Proteins co-purifying with tagged PPP2R1A from human MCF10A mammary epithelial cells

MCF10A is an immortalized but non-transformed human mammary epithelial cell line. PPP2R1A is the scaffolding A subunit of protein phosphatase 2A (PP2A), which links the catalytic subunit to a range of regulatory B subunits and is also part of the larger STRIPAK assemblies. Cells stably expressing FLAG-GFP-PPP2R1A or FLAG-GFP alone were lysed, and the tagged proteins were purified in two steps, on FLAG and then GFP beads. The two purifications were compared to find proteins that co-purify specifically with PPP2R1A.

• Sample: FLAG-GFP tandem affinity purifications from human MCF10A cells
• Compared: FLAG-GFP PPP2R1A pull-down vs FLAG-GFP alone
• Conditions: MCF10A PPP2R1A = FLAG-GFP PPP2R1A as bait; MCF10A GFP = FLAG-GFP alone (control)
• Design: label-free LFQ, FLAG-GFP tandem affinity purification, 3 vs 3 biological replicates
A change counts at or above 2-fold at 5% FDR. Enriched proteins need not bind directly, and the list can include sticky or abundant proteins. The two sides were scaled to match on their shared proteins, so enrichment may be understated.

Of 100 proteins tested, 94 were enriched.

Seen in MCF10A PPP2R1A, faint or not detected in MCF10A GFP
• Serine/threonine-protein phosphatase 2A 65 kDa regulatory subunit A alpha isoform (PPP2R1A)	3/3 replicates
• Serine/threonine-protein phosphatase 2A 55 kDa regulatory subunit B alpha isoform (PPP2R2A)	3/3 replicates
• Serine/threonine-protein phosphatase 2A 56 kDa regulatory subunit delta isoform (PPP2R5D)	3/3 replicates
• Serine/threonine-protein phosphatase 2A catalytic subunit alpha isoform (PPP2CA)	3/3 replicates
• Serine/threonine-protein phosphatase 2A 56 kDa regulatory subunit epsilon isoform (PPP2R5E)	3/3 replicates
• Ankyrin repeat and LEM domain-containing protein 2 (ANKLE2)	3/3 replicates
• Serine/threonine-protein phosphatase 2A 56 kDa regulatory subunit alpha isoform (PPP2R5A)	3/3 replicates
• Striatin (STRN)	3/3 replicates
• Serine/threonine-protein phosphatase 2A 56 kDa regulatory subunit gamma isoform (PPP2R5C)	3/3 replicates
• Protein phosphatase methylesterase 1 (PPME1)	3/3 replicates
• Coiled-coil domain-containing protein 6 (CCDC6)	3/3 replicates
• Beta/gamma crystallin domain-containing protein 1 (CRYBG1)	3/3 replicates
• Striatin-3 (STRN3)	3/3 replicates
• Liprin-alpha-1 (PPFIA1)	3/3 replicates
• Serine/threonine-protein phosphatase 2A 56 kDa regulatory subunit beta isoform (PPP2R5B)	3/3 replicates
• Striatin-4 (STRN4)	3/3 replicates
• CTTNBP2 N-terminal-like protein (CTTNBP2NL)	3/3 replicates
• Ferrochelatase, mitochondrial (FECH)	3/3 replicates
• Serine/threonine-protein phosphatase 2A regulatory subunit B'' subunit alpha (PPP2R3A)	3/3 replicates
• PPP2R1A-PPP2R2A-interacting phosphatase regulator 1 (PABIR1)	3/3 replicates
• Serine/threonine-protein phosphatase 2A 55 kDa regulatory subunit B delta isoform (PPP2R2D)	3/3 replicates
• MOB-like protein phocein (MOB4)	3/3 replicates
• Striatin-interacting protein 1 (STRIP1)	3/3 replicates
• Tripartite motif-containing protein 29 (TRIM29)	3/3 replicates
• NHS-like protein 1 (NHSL1)	3/3 replicates
• Tubulin alpha-1A chain (TUBA1A/TUBA1B/TUBA3E)	3/3 replicates
• Rab11 family-interacting protein 5 (RAB11FIP5)	3/3 replicates
• Tubulin beta chain (TUBB)	3/3 replicates
• Rho guanine nucleotide exchange factor 2 (ARHGEF2)	3/3 replicates
• Putative elongation factor 1-alpha-like 3 (EEF1A1P5/EEF1A1/EEF1A2)	3/3 replicates
• Serine/threonine-protein kinase 38 (STK38)	3/3 replicates
• Liprin-alpha-3 (PPFIA3)	3/3 replicates
• Heat shock cognate 71 kDa protein (HSPA8)	3/3 replicates
• Cytoplasmic FMR1-interacting protein 1 (CYFIP1)	3/3 replicates
• Sarcolemmal membrane-associated protein (SLMAP)	3/3 replicates
• LIM domain-containing protein 1 (LIMD1)	3/3 replicates
• Nck-associated protein 1 (NCKAP1)	3/3 replicates
• Ethylmalonyl-CoA decarboxylase (ECHDC1)	3/3 replicates
• Small ribosomal subunit protein uS3 (RPS3)	3/3 replicates
• Kinesin-like protein KIF11 (KIF11)	3/3 replicates
• Evolutionarily conserved signaling intermediate in Toll pathway, mitochondrial (ECSIT)	3/3 replicates
• Serine/threonine-protein phosphatase 4 regulatory subunit 1 (PPP4R1)	3/3 replicates
• Sickle tail protein homolog (KIAA1217)	3/3 replicates
• Lipoma-preferred partner (LPP)	3/3 replicates
• Ubiquitin-ribosomal protein eS31 fusion protein (RPS27A)	3/3 replicates
• Serine/threonine-protein phosphatase 4 catalytic subunit (PPP4C)	3/3 replicates
• Serine/threonine-protein phosphatase 2A regulatory subunit B'' subunit beta (PPP2R3B)	3/3 replicates
• Large ribosomal subunit protein P2 (RPLP2)	3/3 replicates
• Liprin-beta-1 (PPFIBP1)	3/3 replicates
• Large ribosomal subunit protein eL18 (RPL18)	3/3 replicates
• Large ribosomal subunit protein eL8 (RPL7A)	3/3 replicates
• CREB-regulated transcription coactivator 3 (CRTC3)	3/3 replicates
• Serine/threonine-protein kinase 24 (STK24)	3/3 replicates
• Large ribosomal subunit protein uL10 (RPLP0/RPLP0P6)	3/3 replicates
• Small ribosomal subunit protein eS8 (RPS8)	3/3 replicates
• Large ribosomal subunit protein uL4 (RPL4)	3/3 replicates
• Small ribosomal subunit protein uS4 (RPS9)	3/3 replicates
• Protein arginine N-methyltransferase 5 (PRMT5)	3/3 replicates
• Complex I intermediate-associated protein 30, mitochondrial (NDUFAF1)	3/3 replicates
• Large ribosomal subunit protein eL6 (RPL6)	3/3 replicates
• Cell division cycle-associated protein 4 (CDCA4)	3/3 replicates
• Methylosome protein WDR77 (WDR77)	3/3 replicates
• Small ribosomal subunit protein eS4, X isoform (RPS4X)	3/3 replicates
• Heterogeneous nuclear ribonucleoprotein K (HNRNPK)	3/3 replicates
• Large ribosomal subunit protein eL27 (RPL27)	3/3 replicates
• Large ribosomal subunit protein uL14 (RPL23)	3/3 replicates
• Large ribosomal subunit protein eL14 (RPL14)	3/3 replicates
• Shugoshin 1 (SGO1)	3/3 replicates
• Large ribosomal subunit protein uL5 (RPL11)	3/3 replicates
• Large ribosomal subunit protein uL11 (RPL12)	3/3 replicates
• Large ribosomal subunit protein eL13 (RPL13)	3/3 replicates
• Nucleophosmin (NPM1)	3/3 replicates
• Nucleolin (NCL)	3/3 replicates
• TBCC domain-containing protein 1 (TBCCD1)	3/3 replicates
• Large ribosomal subunit protein eL30 (RPL30)	3/3 replicates
• Large ribosomal subunit protein uL3 (RPL3)	3/3 replicates
• Small ribosomal subunit protein uS15 (RPS13)	3/3 replicates
• Small ribosomal subunit protein uS5 (RPS2)	3/3 replicates
• Protein phosphatase 1B (PPM1B)	3/3 replicates
• Fatty acyl-CoA reductase 1 (FAR1)	3/3 replicates
• Sodium-dependent phosphate transporter 1 (SLC20A1)	3/3 replicates
• Large ribosomal subunit protein eL24 (RPL24)	3/3 replicates
• Ribose-phosphate pyrophosphokinase 1 (PRPS1)	3/3 replicates
• CCHC-type zinc finger nucleic acid binding protein (CNBP)	3/3 replicates
• FGFR1 oncogene partner 2 (FGFR1OP2)	3/3 replicates
• Pleckstrin homology domain-containing family A member 5 (PLEKHA5)	3/3 replicates
• Large ribosomal subunit protein uL30 (RPL7)	3/3 replicates
• Tubulin beta-4B chain (TUBB4B)	3/3 replicates
• TBC1 domain family member 4 (TBC1D4)	3/3 replicates
• Vimentin (VIM)	3/3 replicates
• Large ribosomal subunit protein eL20 (RPL18A)	3/3 replicates
• Large ribosomal subunit protein eL36 (RPL36)	3/3 replicates
• Microtubule cross-linking factor 1 (MTCL1)	3/3 replicates
• Large ribosomal subunit protein uL22 (RPL17)	3/3 replicates

The top of the list is the PP2A holoenzyme: the catalytic subunit PPP2CA, the B55 subunit PPP2R2A and several B56 regulatory subunits. It also holds the PP2A methylesterase PPME1 and the striatins STRN and STRN3, which belong to the STRIPAK complex built around PP2A. ANKLE2 and CCDC6 are known PP2A-associated proteins.